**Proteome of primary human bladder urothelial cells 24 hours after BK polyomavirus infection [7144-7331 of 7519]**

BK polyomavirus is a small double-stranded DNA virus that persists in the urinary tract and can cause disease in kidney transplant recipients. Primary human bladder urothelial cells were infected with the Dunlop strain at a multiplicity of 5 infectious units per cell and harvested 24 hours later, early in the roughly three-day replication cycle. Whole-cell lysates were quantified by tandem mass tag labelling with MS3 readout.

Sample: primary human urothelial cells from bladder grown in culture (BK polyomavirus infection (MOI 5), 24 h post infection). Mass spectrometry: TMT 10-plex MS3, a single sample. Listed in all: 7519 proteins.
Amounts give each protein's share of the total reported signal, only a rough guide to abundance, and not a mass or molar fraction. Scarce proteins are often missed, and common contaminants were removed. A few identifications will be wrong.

| rank | gene | protein id | protein name | abundance (ppm) |
| --- | --- | --- | --- | --- |
| 7144 | PDSS2 | Q86YH6 | All trans-polyprenyl-diphosphate synthase PDSS2 | 10 |
| 7145 | DCAF5 | Q96JK2 | DDB1- and CUL4-associated factor 5 | 10 |
| 7146 | RAB5IF | Q9BUV8 | GEL complex subunit OPTI | 10 |
| 7147 | SMUG1 | Q53HV7 | Single-strand selective monofunctional uracil DNA glycosylase | 10 |
| 7148 | FLVCR1 | Q9Y5Y0 | Choline/ethanolamine transporter FLVCR1 | 10 |
| 7149 | ASPHD2 | Q6ICH7 | Aspartate beta-hydroxylase domain-containing protein 2 | 10 |
| 7150 | UPRT | Q96BW1 | Uracil phosphoribosyltransferase homolog | 10 |
| 7151 | ATP6V1G1 | O75348 | V-type proton ATPase subunit G 1 | 10 |
| 7152 | VWA1 | Q6PCB0 | von Willebrand factor A domain-containing protein 1 | 10 |
| 7153 | USP6NL | Q92738 | USP6 N-terminal-like protein | 10 |
| 7154 | FAM185A | Q8N0U4 | Protein FAM185A | 10 |
| 7155 | CD55 | P08174 | Complement decay-accelerating factor | 10 |
| 7156 | ANGEL2 | Q5VTE6 | Protein angel homolog 2 | 10 |
| 7157 | PHYHIPL | Q96FC7 | Phytanoyl-CoA hydroxylase-interacting protein-like | 10 |
| 7158 | PTPN21 | Q16825 | Tyrosine-protein phosphatase non-receptor type 21 | 10 |
| 7159 | ENPP1 | P22413 | Ectonucleotide pyrophosphatase/phosphodiesterase family member 1 | 10 |
| 7160 | TMEM154 | Q6P9G4 | Transmembrane protein 154 | 10 |
| 7161 | CHRAC1 | Q9NRG0 | Chromatin accessibility complex protein 1 | 10 |
| 7162 | MICA | Q29983 | MHC class I polypeptide-related sequence A | 10 |
| 7163 | TFEB | B0QYS7 | Transcription factor EB | 10 |
| 7164 | GFRA1 | P56159 | GDNF family receptor alpha-1 | 10 |
| 7165 | C15orf40 | Q8WUR7 | UPF0235 protein C15orf40 | 10 |
| 7166 | TOMM20 | Q15388 | Mitochondrial import receptor subunit TOM20 homolog | 10 |
| 7167 | PDE5A | O76074 | cGMP-specific 3',5'-cyclic phosphodiesterase | 10 |
| 7168 | NDUFC2 | O95298 | NADH dehydrogenase [ubiquinone] 1 subunit C2 | 9.9 |
| 7169 | CCNY | Q8ND76 | Cyclin-Y | 9.9 |
| 7170 | GLIPR2 | Q9H4G4 | Golgi-associated plant pathogenesis-related protein 1 | 9.9 |
| 7171 | RPAIN | Q86UA6 | RPA-interacting protein | 9.9 |
| 7172 | JAG2 | Q9Y219 | Protein jagged-2 | 9.9 |
| 7173 | FAM8A1 | Q9UBU6 | Protein FAM8A1 | 9.9 |
| 7174 | ACVR1 | Q04771 | Activin receptor type-1 | 9.9 |
| 7175 | MCM8 | Q9UJA3 | DNA helicase MCM8 | 9.8 |
| 7176 | ZDHHC6 | Q9H6R6 | Palmitoyltransferase ZDHHC6 | 9.8 |
| 7177 | CERS3 | Q8IU89 | Ceramide synthase 3 | 9.8 |
| 7178 | IPP | Q9Y573 | Actin-binding protein IPP | 9.8 |
| 7179 | HPS1 | Q92902 | BLOC-3 complex member HPS1 | 9.8 |
| 7180 | TRIB3 | J3KR25 | Tribbles homolog 3 | 9.8 |
| 7181 | SIRT1 | Q96EB6 | NAD-dependent protein deacetylase sirtuin-1 | 9.8 |
| 7182 | SLC27A3 | Q5K4L6 | Long-chain fatty acid transport protein 3 | 9.8 |
| 7183 | KATNBL1 | Q9H079 | KATNB1-like protein 1 | 9.8 |
| 7184 | TSEN2 | Q8NCE0 | tRNA-splicing endonuclease subunit Sen2 | 9.7 |
| 7185 | MAU2 | Q9Y6X3 | MAU2 chromatid cohesion factor homolog | 9.7 |
| 7186 | WWOX | Q9NZC7 | WW domain-containing oxidoreductase | 9.7 |
| 7187 | GLRX2 | Q9NS18 | Glutaredoxin-2, mitochondrial | 9.7 |
| 7188 | OSCP1 | Q8WVF1 | Protein OSCP1 | 9.7 |
| 7189 | TAF9B | Q9HBM6 | Transcription initiation factor TFIID subunit 9B | 9.7 |
| 7190 | UBN2 | Q6ZU65 | Ubinuclein-2 | 9.7 |
| 7191 | SPRY2 | O43597 | Protein sprouty homolog 2 | 9.6 |
| 7192 | PHETA1 | Q8N4B1 | Sesquipedalian-1 | 9.6 |
| 7193 | CPEB2 | Q7Z5Q1 | Cytoplasmic polyadenylation element-binding protein 2 | 9.6 |
| 7194 | CERCAM | Q5T4B2 | Inactive glycosyltransferase 25 family member 3 | 9.6 |
| 7195 | ALS2CL | Q60I27 | ALS2 C-terminal-like protein | 9.6 |
| 7196 | ABCC5 | O15440 | ATP-binding cassette sub-family C member 5 | 9.6 |
| 7197 | GAS2L3 | Q86XJ1 | GAS2-like protein 3 | 9.6 |
| 7198 | SLC1A4 | P43007 | Neutral amino acid transporter A | 9.5 |
| 7199 | VMP1 | Q96GC9 | Vacuole membrane protein 1 | 9.5 |
| 7200 | DKK3 | F6SYF8 | Dickkopf-related protein 3 | 9.5 |
| 7201 | BUB1 | O43683 | Mitotic checkpoint serine/threonine-protein kinase BUB1 | 9.5 |
| 7202 | L3MBTL2 | Q969R5 | Lethal(3)malignant brain tumor-like protein 2 | 9.5 |
| 7203 | TGFBR1 | P36897 | TGF-beta receptor type-1 | 9.4 |
| 7204 | PECR | Q9BY49 | Peroxisomal trans-2-enoyl-CoA reductase | 9.4 |
| 7205 | SPRY1 | O43609 | Protein sprouty homolog 1 | 9.4 |
| 7206 | NAA38 | Q9BRA0 | N-alpha-acetyltransferase 38, NatC auxiliary subunit | 9.4 |
| 7207 | VAMP5 | O95183 | Vesicle-associated membrane protein 5 | 9.4 |
| 7208 | POMK | Q9H5K3 | Protein O-mannose kinase | 9.4 |
| 7209 | TRIM2 | Q9C040 | Tripartite motif-containing protein 2 | 9.4 |
| 7210 | RNF138 | Q8WVD3 | E3 ubiquitin-protein ligase RNF138 | 9.4 |
| 7211 | KAT14 | Q9H8E8 | Cysteine-rich protein 2-binding protein | 9.4 |
| 7212 | PJA1 | Q8NG27 | E3 ubiquitin-protein ligase Praja-1 | 9.3 |
| 7213 | PCDHGC3 | Q9UN70 | Protocadherin gamma-C3 | 9.3 |
| 7214 | BAK1 | Q16611 | Bcl-2 homologous antagonist/killer | 9.3 |
| 7215 | IFNAR1 | P17181 | Interferon alpha/beta receptor 1 | 9.3 |
| 7216 | H1-2 | P16403 | Histone H1.2 | 9.3 |
| 7217 | LRRC58 | Q96CX6 | Leucine-rich repeat-containing protein 58 | 9.3 |
| 7218 | ZNF428 | M0QXZ5 | Zinc finger protein 428 | 9.3 |
| 7219 | YDJC | A8MPS7 | Carbohydrate deacetylase | 9.3 |
| 7220 | STX2 | P32856 | Syntaxin-2 | 9.3 |
| 7221 | MGAT4B | Q9UQ53 | Alpha-1,3-mannosyl-glycoprotein 4-beta-N-acetylglucosaminyltransferase B | 9.3 |
| 7222 | ZFX | P17010 | Zinc finger X-chromosomal protein | 9.3 |
| 7223 | GPNMB | Q14956 | Transmembrane glycoprotein NMB | 9.3 |
| 7224 | RBFA | Q8N0V3 | Putative ribosome-binding factor A, mitochondrial | 9.3 |
| 7225 | CDK11A | Q9UQ88 | Cyclin-dependent kinase 11A | 9.2 |
| 7226 | VAV3 | Q9UKW4 | Guanine nucleotide exchange factor VAV3 | 9.2 |
| 7227 | MEGF8 | Q7Z7M0 | Multiple epidermal growth factor-like domains protein 8 | 9.2 |
| 7228 | WDFY2 | Q96P53 | WD repeat and FYVE domain-containing protein 2 | 9.2 |
| 7229 | SRF | P11831 | Serum response factor | 9.2 |
| 7230 | PLAUR | Q03405 | Urokinase plasminogen activator surface receptor | 9.2 |
| 7231 | KBTBD2 | Q8IY47 | Kelch repeat and BTB domain-containing protein 2 | 9.2 |
| 7232 | PLSCR3 | Q9NRY6 | Phospholipid scramblase 3 | 9.2 |
| 7233 | C1GALT1C1 | Q96EU7 | C1GALT1-specific chaperone 1 | 9.2 |
| 7234 | ADCY9 | O60503 | Adenylate cyclase type 9 | 9.1 |
| 7235 | POU3F3 | P20264 | POU domain, class 3, transcription factor 3 | 9.1 |
| 7236 | HOXC10 | Q9NYD6 | Homeobox protein Hox-C10 | 9.1 |
| 7237 | PNMA2 | Q9UL42 | Paraneoplastic antigen Ma2 | 9.1 |
| 7238 | MSRB1 | A8MYR2 | Methionine-R-sulfoxide reductase B1 | 9.1 |
| 7239 | GALNT12 | Q8IXK2 | Polypeptide N-acetylgalactosaminyltransferase 12 | 9.1 |
| 7240 | EFHC1 | Q5JVL4 | EF-hand domain-containing protein 1 | 9.1 |
| 7241 | RGL2 | O15211 | Ral guanine nucleotide dissociation stimulator-like 2 | 9.1 |
| 7242 | RNLS | Q5VYX0 | Renalase | 9.1 |
| 7243 | SAV1 | Q9H4B6 | Protein salvador homolog 1 | 9 |
| 7244 | ULK4 | Q96C45 | Serine/threonine-protein kinase ULK4 | 9 |
| 7245 | CLDN7 | O95471 | Claudin-7 | 9 |
| 7246 | GUCY1A1 | Q02108 | Guanylate cyclase soluble subunit alpha-1 | 9 |
| 7247 | NDFIP1 | Q9BT67 | NEDD4 family-interacting protein 1 | 9 |
| 7248 | CXXC5 | Q7LFL8 | CXXC-type zinc finger protein 5 | 9 |
| 7249 | ARNT | P27540 | Aryl hydrocarbon receptor nuclear translocator | 9 |
| 7250 | TP53I11 | E9PPM1 | Tumor protein p53-inducible protein 11 | 9 |
| 7251 | SLC39A10 | Q9ULF5 | Zinc transporter ZIP10 | 9 |
| 7252 | GINM1 | Q9NU53 | Glycoprotein integral membrane protein 1 | 9 |
| 7253 | TMEM131L | A2VDJ0 | Transmembrane protein 131-like | 8.9 |
| 7254 | RASSF4 | Q9H2L5 | Ras association domain-containing protein 4 | 8.9 |
| 7255 | GPR107 | Q5VW38 | Protein GPR107 | 8.9 |
| 7256 | PRR14 | Q9BWN1 | Proline-rich protein 14 | 8.8 |
| 7257 | IGFBP5 | P24593 | Insulin-like growth factor-binding protein 5 | 8.8 |
| 7258 | HNF1B | P35680 | Hepatocyte nuclear factor 1-beta | 8.8 |
| 7259 | MUS81 | Q96NY9 | Structure-specific endonuclease subunit MUS81 | 8.8 |
| 7260 | CHFR | Q96EP1 | E3 ubiquitin-protein ligase CHFR | 8.8 |
| 7261 | ACTR6 | Q9GZN1 | Actin-related protein 6 | 8.8 |
| 7262 | TFDP2 | Q14188 | Transcription factor Dp-2 | 8.8 |
| 7263 | CAMK2N1 | Q7Z7J9 | Calcium/calmodulin-dependent protein kinase II inhibitor 1 | 8.8 |
| 7264 | RC3H1 | Q5TC82 | Roquin-1 | 8.8 |
| 7265 | AGAP1 | E7EUN2 | Arf-GAP with GTPase, ANK repeat and PH domain-containing protein 1 | 8.8 |
| 7266 | CELSR2 | Q9HCU4 | Cadherin EGF LAG seven-pass G-type receptor 2 | 8.8 |
| 7267 | CMC2 | Q9NRP2 | COX assembly mitochondrial protein 2 homolog | 8.7 |
| 7268 | RFX3 | P48380 | Transcription factor RFX3 | 8.7 |
| 7269 | ARG2 | P78540 | Arginase-2, mitochondrial | 8.7 |
| 7270 | FBXO4 | Q9UKT5 | F-box only protein 4 | 8.7 |
| 7271 | EAPP | Q56P03 | E2F-associated phosphoprotein | 8.7 |
| 7272 | PPT2 | Q9UMR5 | Lysosomal thioesterase PPT2 | 8.7 |
| 7273 | AP1S2 | P56377 | AP-1 complex subunit sigma-2 | 8.7 |
| 7274 | CDKN2C | P42773 | Cyclin-dependent kinase 4 inhibitor C | 8.6 |
| 7275 | SOX4 | Q06945 | Transcription factor SOX-4 | 8.6 |
| 7276 | FEM1B | Q9UK73 | Protein fem-1 homolog B | 8.6 |
| 7277 | RBX1 | P62877 | E3 ubiquitin-protein ligase RBX1 | 8.6 |
| 7278 | RHBDD2 | Q6NTF9 | Rhomboid domain-containing protein 2 | 8.5 |
| 7279 | MYO3B | Q8WXR4 | Myosin-IIIb | 8.5 |
| 7280 | CASP9 | F8VVS7 | Caspase-9 | 8.5 |
| 7281 | RBM41 | Q96IZ5 | RNA-binding protein 41 | 8.5 |
| 7282 | CNTRL | Q7Z7A1 | Centriolin | 8.5 |
| 7283 | PSMD6 | Q15008 | 26S proteasome non-ATPase regulatory subunit 6 | 8.5 |
| 7284 | ADGRE5 | P48960 | Adhesion G protein-coupled receptor E5 | 8.5 |
| 7285 | DALRD3 | Q5D0E6 | DALR anticodon-binding domain-containing protein 3 | 8.5 |
| 7286 | TRUB2 | O95900 | Pseudouridylate synthase TRUB2, mitochondrial | 8.5 |
| 7287 | LIN54 | Q6MZP7 | Protein lin-54 homolog | 8.4 |
| 7288 | SAT2 | Q96F10 | Thialysine N-epsilon-acetyltransferase | 8.4 |
| 7289 | HID1 | Q8IV36 | Protein HID1 | 8.4 |
| 7290 | DMWD | Q09019 | Dystrophia myotonica WD repeat-containing protein | 8.4 |
| 7291 | PGAP6 | Q9HCN3 | Post-GPI attachment to proteins factor 6 | 8.4 |
| 7292 | TSPAN1 | O60635 | Tetraspanin-1 | 8.4 |
| 7293 | LGR4 | Q9BXB1 | Leucine-rich repeat-containing G-protein coupled receptor 4 | 8.4 |
| 7294 | UBE2W | Q96B02 | Ubiquitin-conjugating enzyme E2 W | 8.4 |
| 7295 | ATG2A | Q2TAZ0 | Autophagy-related protein 2 homolog A | 8.4 |
| 7296 | SIRT3 | Q9NTG7 | NAD-dependent protein deacetylase sirtuin-3, mitochondrial | 8.3 |
| 7297 | ZC3H3 | Q8IXZ2 | Zinc finger CCCH domain-containing protein 3 | 8.3 |
| 7298 | SLC38A10 | Q9HBR0 | Solute carrier family 38 member 10 | 8.3 |
| 7299 | IFT122 | Q9HBG6 | Intraflagellar transport protein 122 homolog | 8.3 |
| 7300 | SMPD1 | P17405 | Sphingomyelin phosphodiesterase | 8.3 |
| 7301 | ARMCX4 | Q5H9R4 | Armadillo repeat-containing X-linked protein 4 | 8.3 |
| 7302 | DENND5B | G3V1S3 | DENN domain-containing protein 5B | 8.2 |
| 7303 | LYSMD1 | Q96S90 | LysM and putative peptidoglycan-binding domain-containing protein 1 | 8.2 |
| 7304 | TBC1D16 | Q8TBP0 | TBC1 domain family member 16 | 8.2 |
| 7305 | RNF39 | Q9H2S5 | RING finger protein 39 | 8.2 |
| 7306 | UFM1 | P61960 | Ubiquitin-fold modifier 1 | 8.2 |
| 7307 | ZNF362 | Q5T0B9 | Zinc finger protein 362 | 8.2 |
| 7308 | SP6 | Q3SY56 | Transcription factor Sp6 | 8.2 |
| 7309 | SUSD6 | Q92537 | Sushi domain-containing protein 6 | 8.2 |
| 7310 | IRAG2 | Q12912 | Inositol 1,4,5-triphosphate receptor associated 2 | 8.2 |
| 7311 | RWDD1 | Q9H446 | RWD domain-containing protein 1 | 8.2 |
| 7312 | ABHD17A | Q96GS6 | Alpha/beta hydrolase domain-containing protein 17A | 8.2 |
| 7313 | PIMREG | I3L156 | PICALM interacting mitotic regulator | 8.1 |
| 7314 | TMEM33 | P57088 | Transmembrane protein 33 | 8.1 |
| 7315 | ZZZ3 | Q8IYH5 | ZZ-type zinc finger-containing protein 3 | 8.1 |
| 7316 | SFMBT1 | Q9UHJ3 | Scm-like with four MBT domains protein 1 | 8.1 |
| 7317 | USF1 | P22415 | Upstream stimulatory factor 1 | 8.1 |
| 7318 | GINS1 | Q14691 | DNA replication complex GINS protein PSF1 | 8.1 |
| 7319 | VASN | Q6EMK4 | Vasorin | 8 |
| 7320 | FAM219B | Q5XKK7 | Protein FAM219B | 8 |
| 7321 | PIAS3 | Q9Y6X2 | E3 SUMO-protein ligase PIAS3 | 8 |
| 7322 | YAF2 | Q8IY57 | YY1-associated factor 2 | 8 |
| 7323 | ANTKMT | Q9BQD7 | Adenine nucleotide translocase lysine N-methyltransferase | 8 |
| 7324 | ANKRD16 | Q6P6B7 | Ankyrin repeat domain-containing protein 16 | 8 |
| 7325 | SERINC1 | Q9NRX5 | Serine incorporator 1 | 8 |
| 7326 | P4HTM | Q9NXG6 | Transmembrane prolyl 4-hydroxylase | 8 |
| 7327 | LRP4 | O75096 | Low-density lipoprotein receptor-related protein 4 | 8 |
| 7328 | MSRB2 | Q9Y3D2 | Methionine-R-sulfoxide reductase B2, mitochondrial | 7.9 |
| 7329 | CNST | Q6PJW8 | Consortin | 7.9 |
| 7330 | MOCS1 | Q9NZB8 | Molybdenum cofactor biosynthesis protein 1 | 7.9 |
| 7331 | HMG20B | Q9P0W2 | SWI/SNF-related matrix-associated actin-dependent regulator of chromatin subfamily E member 1-related | 7.9 |